LAMA2 – Laminin subunit alpha 2, Canis lupus

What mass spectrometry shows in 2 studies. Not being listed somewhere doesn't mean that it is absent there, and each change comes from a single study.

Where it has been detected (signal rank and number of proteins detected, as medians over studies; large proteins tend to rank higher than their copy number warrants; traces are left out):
cerebrospinal fluid: rank 460 of 1000 (1 study)

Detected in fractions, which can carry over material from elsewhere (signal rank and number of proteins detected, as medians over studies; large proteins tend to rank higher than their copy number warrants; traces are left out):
adipose-derived mesenchymal stem cells, culture medium: rank 56 of 770 (1 study)
cerebrospinal fluid, SEC fraction 4: rank 77 of 1100 (1 study)
cerebrospinal fluid, SEC fraction 5: rank 130 of 1200 (1 study)
cerebrospinal fluid, extracellular vesicles: rank 260 of 1300 (1 study)

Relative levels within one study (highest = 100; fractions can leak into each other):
fractions of cerebrospinal fluid: SEC fraction 4 100, SEC fraction 5 22, extracellular vesicles 15, whole 3, down to depleted of abundant proteins 3

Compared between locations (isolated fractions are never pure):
pooled cerebrospinal fluid from dogs; SEC fraction 3 (EV-enriched) vs intact CSF: 4.9× higher (n=3)
pooled cerebrospinal fluid from dogs; SEC fraction 3 vs SEC fraction 4: 8.8× lower (n=3)